Escherichia coli fbp (Fructose-1,6-bisphosphatase class 1) [P0A993]

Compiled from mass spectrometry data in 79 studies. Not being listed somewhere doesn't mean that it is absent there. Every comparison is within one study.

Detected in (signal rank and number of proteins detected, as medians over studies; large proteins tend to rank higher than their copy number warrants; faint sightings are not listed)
  cultured cells (Escherichia coli with Piromyces finnis): no. 300 of 1600 (1 study)
  cultured cells (Escherichia coli with Escherichia virus T7): no. 410 of 2700 (1 study)
  biofilm: no. 440 of 2100 (2 studies, 420 to 450)
  cultured cells: no. 420 of 1600 (67 studies, middle half 320 to 570)
  adhered cells: no. 360 of 1000 (1 study)
  cultured cells (Escherichia coli with Escherichia phage hildybeyeler): no. 590 of 2400 (1 study)
  cultured cells (Escherichia coli with Eggerthella lenta): no. 600 of 1300 (1 study)
  SNU-C5 cells (Homo sapiens with Escherichia coli): no. 5200 of 9100 (1 study)

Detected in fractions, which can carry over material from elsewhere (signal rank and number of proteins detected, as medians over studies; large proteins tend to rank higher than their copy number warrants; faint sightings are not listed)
  cultured cells, insoluble fraction: no. 190 of 1100 (1 study)
  cultured cells, soluble fraction: no. 360 of 2100 (1 study)
  culture medium (Escherichia phage lambda with Escherichia coli): no. 340 of 1500 (1 study)
  cultured cells, protein aggregates: no. 430 of 2400 (1 study)
  cultured cells, membrane vesicles, gradient fraction 10: no. 320 of 1100 (1 study)
  cultured cells, membrane vesicles: no. 390 of 1500 (1 study)
  cultured cells, membrane vesicles, gradient fraction 8: no. 470 of 2000 (1 study)
  cultured cells, membrane vesicles, gradient fraction 11: no. 490 of 1900 (1 study)
  cultured cells, membrane vesicles, gradient fraction 7: no. 550 of 2000 (1 study)

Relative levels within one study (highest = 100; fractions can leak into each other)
  fractions of cultured cells: Tris-soluble fraction 100, Tris/SDS-soluble fraction 7, Tris/Triton X-100-soluble fraction 6

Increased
  L31 deletion vs wild type — Escherichia coli K-12 MG1655 cells — 2-fold (n=3)
  aerobic vs anaerobic growth, wild type — uropathogenic Escherichia coli CFT073 cells grown in MOPS glucose minimal medium — 1.9-fold (n=3)
  aerobic vs anaerobic growth, wild type — Escherichia coli K-12 MG1655 cells grown in MOPS glucose minimal medium — 1.8-fold (n=3)
  exponential phase vs lag phase — Escherichia coli K-12 DH5α cells grown in M9LB medium — 1.4-fold (n=3)
  evolved K4Me2 vs K4e parental strain, during mevalonate production — engineered formatotrophic Escherichia coli K4 strains carrying the mevalonate pathway plasmid — 1.6-fold (n=4)
  evolved K4Me1 vs K4e parental strain — engineered formatotrophic Escherichia coli K4 strains — 1.5-fold (n=3)
  glucose plus casamino acids vs glucose only, wild type — Escherichia coli BW25113 cells grown in M9 minimal medium — 1.6-fold (n=3)
  glucose plus casamino acids vs glucose only, argR deletion — Escherichia coli BW25113 cells grown in M9 minimal medium — 1.5-fold (n=3)
  glucose plus casamino acids vs glucose only, strain LY177 — Escherichia coli cells grown in M9 minimal medium — 1.6-fold (n=3)
  EPEC-0 infection (2 h) vs uninfected — human SNU-C5 colorectal cancer cells — 18-fold (n=2)
  EPEC-1 infection (2 h) vs uninfected — human SNU-C5 colorectal cancer cells — 96-fold (n=2)
  EPEC-2 infection (2 h) vs uninfected — human SNU-C5 colorectal cancer cells — 58-fold (n=2)
  EPEC-1 TirAA infection (2 h) vs uninfected — human SNU-C5 colorectal cancer cells — 100-fold (n=2)

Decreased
  90 min outgrowth vs stationary phase (0 min) — Escherichia coli K-12 cells growing in LB — 12-fold (n=2)
  sdsR deletion vs wild type — Escherichia coli K-12 MG1655 cells grown in Gutnick minimal medium and nitrogen-starved for 24 h — 1.4-fold (n=3)
  0.05 mM IPTG vs no IPTG, phaB plasmid — engineered E. coli strain MX203 cultures — 2.2-fold (n=3)
  0.5 mM IPTG vs no IPTG, phaB plasmid — engineered E. coli strain MX203 cultures — 2.8-fold (n=3)

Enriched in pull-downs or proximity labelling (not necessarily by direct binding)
  phosphohistidine analog probe pull-down vs methyl control probe pull-down — photoaffinity probe streptavidin pull-downs from Escherichia coli K-12 lysate — 13-fold (n=3)
  Resc4 pull-down vs column without bait — soluble lysate of Escherichia coli on Ni-NTA columns — 3.2-fold (n=2)

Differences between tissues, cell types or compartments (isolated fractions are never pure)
  Tris/Triton X-100-soluble fraction vs Tris-soluble fraction — Escherichia coli K-12 MG1655 cells grown in LB to early stationary phase — 10-fold lower (n=3)
  Tris/SDS-soluble fraction vs Tris-soluble fraction — Escherichia coli K-12 MG1655 cells grown in LB to early stationary phase — 14-fold lower (n=3)
  outer membrane vesicles vs parent whole bacteria — Escherichia coli cultured cells — 2.1-fold higher (n=3)